== 6,7-Diketolithocholic acid ==

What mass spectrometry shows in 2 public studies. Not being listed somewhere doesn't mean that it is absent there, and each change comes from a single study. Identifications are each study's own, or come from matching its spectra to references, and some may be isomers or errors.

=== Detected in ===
• feces (Homo sapiens)	1 study
• feces (Mus musculus)	1 study

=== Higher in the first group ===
• human feces; colorectal cancer vs healthy controls: 1.7x (n=30)